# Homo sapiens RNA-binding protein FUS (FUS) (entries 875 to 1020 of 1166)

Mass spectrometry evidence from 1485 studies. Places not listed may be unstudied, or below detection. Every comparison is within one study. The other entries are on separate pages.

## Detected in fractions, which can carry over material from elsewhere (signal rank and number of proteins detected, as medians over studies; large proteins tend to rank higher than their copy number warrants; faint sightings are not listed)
- iPSC-derived motor neurons, synaptosomes	rank 320 of 3300 (1 study)
- PC-3 cells, membranes	rank 380 of 4600 (1 study)
- HCT116 cells, nucleus	rank 320 of 3100 (2 studies, 92 to 540)
- HL-60 cells, nucleus	rank 230 of 1600 (2 studies, 220 to 240)
- HEK293 cells, extracellular vesicles	rank 170 of 770 (1 study)
- neuroblastoma tumoroids, culture medium	rank 210 of 1200 (1 study)
- OMM2.5 cells, extracellular vesicles	rank 250 of 1600 (1 study)
- HEK293F cells, cytosol	rank 330 of 2900 (1 study)
- MCF7 cells, nucleus	rank 200 of 980 (1 study)
- cerebral cortex, microvessels	rank 480 of 6100 (1 study)
- fibroblasts, nucleus (Homo sapiens with Murine respirovirus)	rank 510 of 6600 (1 study)
- pancreatic cancer cell lines, cell surface	rank 370 of 3600 (1 study)
- LS1034 cells, culture medium	rank 480 of 5700 (1 study)
- MCF7 cells, extracellular vesicles	rank 340 of 2600 (1 study)
- ASC52telo cells, extracellular vesicles	rank 400 of 3700 (1 study)
- fibroblasts, nucleus	rank 550 of 6600 (1 study)
- NALM-6 cells, SMA-resistant membranes	rank 160 of 580 (1 study)
- Jurkat cells, SMA-resistant membranes	rank 270 of 1500 (1 study)
- A549 cells, culture medium	rank 370 of 2900 (2 studies, 290 to 460)
- iPSC-derived cardiomyocytes, culture medium	rank 280 of 1500 (1 study)
- HepG2 cells, culture medium	rank 240 of 1100 (1 study)
- 3D bone model, culture medium	rank 350 of 2300 (1 study)
- MCF-12F cells, mitochondria	rank 340 of 2100 (1 study)
- 16HBE14o- cells, microvesicles	rank 460 of 3800 (1 study)
- MIA PaCa-2 cells, culture medium	rank 380 of 2600 (2 studies, 370 to 400)
- A549 cells, early endosomes (Homo sapiens with Influenza A virus)	rank 670 of 7400 (1 study)
- MIA PaCa-2 cells, membranes	rank 380 of 2300 (1 study)
- adipocytes, mitochondria	rank 360 of 2000 (1 study)
- HNSCC cell lines, culture medium	rank 440 of 3000 (1 study)
- MEG-01 cells, secretome	rank 390 of 2300 (1 study)
- frontal cortex, sarkosyl-insoluble fraction	rank 370 of 2100 (1 study)
- trophectoderm stem cells, nanovesicles	rank 370 of 2100 (1 study)
- breast cancer bone metastatic cells, Dact1 condensates	rank 270 of 1100 (1 study)
- K562 cells, NP-40-soluble fraction	rank 600 of 5400 (1 study)
- NGP cells, plasma membrane	rank 610 of 5500 (1 study)
- HCT116 cells, culture medium	rank 410 of 2400 (2 studies, 250 to 570)
- pancreatic cancer cell lines, culture medium	rank 460 of 2900 (2 studies, 430 to 490)
- Huh7 cells, polysomes (Homo sapiens with Poliovirus)	rank 270 of 990 (1 study)
- HEK293 cells, mitochondria	rank 710 of 6900 (3 studies, 230 to 1100)
- SW480 cells, culture medium	rank 520 of 3700 (2 studies, 430 to 610)
- Caco-2 cells, culture medium	rank 390 of 2100 (2 studies, 360 to 420)
- SH-SY5Y cells, extracellular neuromelanin-like granules	rank 390 of 1900 (1 study)
- fetal cortex cerebroids, cellular CHAPS-soluble fraction	rank 470 of 2700 (1 study)
- lung cancer cell lines, culture medium	rank 580 of 4100 (1 study)
- U2OS cells, mitochondria-enriched membranes	rank 570 of 3900 (1 study)
- HBEC34-KT cells, culture medium	rank 660 of 5000 (1 study)
- retina, lysis buffer extract	rank 620 of 4400 (1 study)
- HCT116 cells, membranes	rank 520 of 3100 (2 studies, 420 to 620)
- HEK293 cells, polysome fractions 11-20	rank 450 of 2300 (1 study)
- cancer-associated fibroblasts, culture medium	rank 610 of 4100 (1 study)
- PANC-1 cells, culture medium	rank 510 of 2800 (1 study)
- breast cancer cell lines, culture medium	rank 370 of 1500 (1 study)
- HCT116 cells, cytoplasm	rank 550 of 3200 (1 study)
- blood plasma, depleted of abundant proteins	rank 410 of 1800 (2 studies, 330 to 490)
- IMR-90 cells, insoluble fraction	rank 830 of 7300 (1 study)
- COLO 205 cells, extracellular vesicles	rank 460 of 2100 (1 study)
- WI-26 fibroblasts, culture medium	rank 450 of 2000 (1 study)
- iPSC-derived astrocytes, culture medium	rank 570 of 3100 (1 study)
- HEK293T cells, extracellular vesicles	rank 520 of 2500 (1 study)
- iPSC-derived cardiac fibroblast matrix, decellularized extracellular matrix	rank 780 of 5700 (1 study)
- foreskin fibroblasts, cytoplasm	rank 800 of 5900 (1 study)
- NCI-H358 tumoroids, extracellular matrix extract	rank 530 of 2500 (1 study)
- HCT116 cells, mitochondria	rank 550 of 2700 (1 study)
- MDA-MB-231 cells, mitochondria	rank 490 of 2100 (1 study)
- 16HBE14o- cells, microvesicles (Homo sapiens with Mycobacteroides abscessus)	rank 730 of 4500 (1 study)
- HEK293 cells, cytosol	rank 650 of 3500 (1 study)
- SH-SY5Y cells, plasma membrane	rank 750 of 4600 (1 study)
- LoVo cells, culture medium	rank 520 of 2100 (1 study)
- MDA-MB-231 cells, cytosol	rank 730 of 4200 (1 study)
- U2OS cells, mitochondrial membranes	rank 680 of 3600 (1 study)
- THP-1 cells, culture medium	rank 500 of 2000 (1 study)
- KM12L4a cells, culture medium	rank 600 of 2700 (1 study)
- NCCIT cells, membranes	rank 680 of 3400 (1 study)
- neuroblastoma xenograft, plasma membrane	rank 770 of 4400 (1 study)
- stomach, ultrafiltrate below 10 kDa	rank 490 of 1700 (1 study)
- hippocampus, RIPA buffer extract	rank 770 of 4200 (1 study)
- COLO 205 cells, culture medium	rank 570 of 2200 (1 study)
- glioblastoma cells, culture medium	rank 580 of 2300 (2 studies, 500 to 660)
- fibroblasts, culture medium	rank 510 of 1700 (1 study)
- T47D cells, mitochondria	rank 560 of 2100 (1 study)
- SUIT-2 cells, culture medium	rank 530 of 1900 (1 study)
- NLF cells, plasma membrane	rank 820 of 4300 (1 study)
- Man-13 embryonic stem cells, culture medium	rank 600 of 2300 (1 study)
- fetal cortex cerebroids, soluble ECM fraction	rank 660 of 2800 (1 study)
- Kelly cells, plasma membrane	rank 740 of 3400 (1 study)
- engineered vascular tissue, soluble extract	rank 1200 of 8100 (1 study)
- apoptotic bodies, extracellular vesicles	rank 620 of 2200 (1 study)
- HAP1 cells, mitochondria	rank 720 of 2700 (1 study)
- HEK293 cells, polysome fractions 9-10	rank 750 of 2900 (1 study)
- pancreatic cancer cell lines, nucleus	rank 750 of 2800 (1 study)
- SK-N-BE(2)-C cells, plasma membrane	rank 1000 of 4900 (1 study)
- umbilical vein endothelial cells, mitochondria	rank 790 of 2900 (1 study)
- colorectal cancer organoids, culture medium	rank 890 of 3700 (1 study)
- hippocampus, lysis buffer extract	rank 1000 of 4300 (1 study)
- pancreatic ductal adenocarcinoma cells, secretome	rank 860 of 3100 (1 study)
- Jurkat cells, extracellular vesicles	rank 940 of 3600 (1 study)
- AMO-1 cells, cell surface	rank 910 of 3400 (1 study)
- HEK293F cells, cytoplasm	rank 1200 of 5700 (1 study)
- N/TERT keratinocytes, cell surface	rank 840 of 2800 (1 study)
- PNT2 cells, membranes	rank 870 of 3000 (1 study)
- retina, RIPA buffer extract	rank 1100 of 4600 (1 study)
- A549 cells, late endosomes (Homo sapiens with Influenza A virus)	rank 1400 of 7200 (1 study)
- engineered vascular tissue, ECM-enriched extract (guanidine)	rank 1500 of 7800 (1 study)
- HEK293 cells, soluble fraction	rank 1200 of 4300 (1 study)
- Huh7 cells, nucleus	rank 1200 of 4200 (1 study)
- IMR-5 cells, plasma membrane	rank 1300 of 4500 (1 study)
- RPE1 cells, chromatin	rank 1300 of 4600 (1 study)
- IMR-90 cells, soluble fraction	rank 1600 of 7100 (1 study)
- NB-EBC1 cells, plasma membrane	rank 1400 of 5000 (1 study)
- NBL-S cells, plasma membrane	rank 1400 of 4800 (1 study)
- angular gyrus, sarkosyl-insoluble fraction	rank 1900 of 7500 (1 study)

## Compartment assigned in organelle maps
- nucleus	NCI-H1975 cells, NCI-H2009 cells, NCI-H727 cells, U2OS cells, HEK293 cells, SGBS preadipocytes, THP-1 cells, HCT116 cells, CFBE41o- cells

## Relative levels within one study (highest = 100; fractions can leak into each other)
- bone cancer cell lines 100, haematopoietic and lymphoid cancer cell lines 85, autonomic ganglia cancer cell lines 70, endometrium cancer cell lines 62, down to thyroid cancer cells 34
- liver sinusoidal endothelial cells 100, hepatic stellate cells 51, Kupffer cells 34, hepatocytes 28
- embryoid bodies 100, induced pluripotent stem cells 80, foreskin fibroblasts 45
- induced pluripotent stem cells 100, RKO cells 49, HT-29 cells 34
- embryoid bodies 100, embryonic stem cells 90, foreskin fibroblasts 57
- OCI-AML2 cells 100, NB4 cells 87, MV4-11 cells 81, OCI-AML5 cells 77, down to HL-60 cells 30
- MIA PaCa-2 cells 100, PL45 cells 85, AsPC-1 cells 61, Hs 766T cells 46
- 2102Ep cells 100, embryonic stem cells 97, foreskin fibroblasts 39
- induced pluripotent stem cells 100, iPSC-derived endothelial cells 40, HUVEC 33
- PH5CH hepatocytes 100, Hep3B cells 97, SNU-182 cells 84, HepG2 cells 77, down to PLC/PRF/5 cells 49
- H929 cells extracellular vesicles 100, U266 cells extracellular vesicles 23, MM.1S cells extracellular vesicles 7
- SW1990 cells 100, MIA PaCa-2 cells 83, Panc 10.05 cells 81, HPAC cells 70, down to PANC-1 cells 55
- PH5CH cells 100, Hep3B cells 97, SNU-182 cells 84, HepG2 cells 77, down to PLC/PRF/5 cells 49
- fractions of neural stem cells: nucleus 100, whole 38, cytosol 23
- fractions of HEK293T cells: whole 100, microsomes 76, REEP5-positive ER membrane vesicles 16
- fractions of HEK293T cells: whole 100, microsomes 78, SEC61b-positive ER membrane vesicles 44
- fractions of MDA-MB-231 cells: small extracellular vesicles 100, blebbisomes 92, large extracellular vesicles 56, motile vesicles 31

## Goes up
- human A375 melanoma cells | gemcitabine (20 nM, 24 h) vs untreated | 1.5-fold (n=3)
- human A375 melanoma cells | vemurafenib (24 h) vs untreated | 1.5-fold (n=3)
- human A375 melanoma cells | riboflavin-deficient vs 1 µM riboflavin medium, 144 h | 1.5-fold (n=5)
- primary human brain astrocytes cultured from healthy cortical tissue | SARS-CoV-2 infection vs mock | 1.3-fold (n=3)
- primary human brain astrocytes cultured from healthy cortical tissue | HIV-1 and SARS-CoV-2 co-infection vs mock | 1.8-fold (n=3)
- extracellular vesicles released by primary human brain microvascular endothelial cells grown in culture | 100 µM morphine (24 h) vs untreated | 2.6-fold (n=3)
- surgically resected breast tissue from patients with triple-negative breast cancer | triple-negative breast tumor vs matched adjacent non-tumor tissue | 1.6-fold (n=9)
- brain microvessels isolated from post-mortem human cortex | development group (neonates and infants) vs children and adults | 1.6-fold (n=10)
- extracellular vesicles isolated from the interstitium of human colon tissue | colon tumour vs non-tumour mucosa | 2.9-fold (n=10)
- colon tissue from colorectal cancer patients | colorectal cancer tumor vs adjacent normal tissue | 1.6-fold (n=45)
- human cultured cells | cysteine vs untreated | 1.5-fold (n=3)
- laser-microdissected epithelial cells from human fallopian tube lesions and high-grade serous carcinoma | invasive carcinoma vs FOXJ1-negative epithelium | 1.7-fold (n=6)
- urea-soluble insoluble fraction of human HEK293 cells transfected with huntingtin exon 1 constructs | Httex1 72Q vs Httex1 16Q | 8.6-fold (n=3)
- urea-soluble insoluble fraction of human HEK293 cells transfected with huntingtin exon 1 constructs | Httex1 72Q-GFP vs GFP alone | 6.8-fold (n=3)
- human HEK-293 cells with a doxycycline-inducible GFP-TDP-43 wild type transgene | doxycycline induction of GFP-TDP-43 wild type vs uninduced | 1.5-fold (n=4)
- mitoplasts from human HEK293 cells | ATPAF1, ATPAF2 and FMC1 triple knockout vs wild type | 1.6-fold (n=2)
- CD34-positive hematopoietic stem cells from mobilized peripheral blood of healthy donors, expanded in vitro | 14 days on 3D PDMS scaffolds vs day 0 | 1.6-fold (n=4)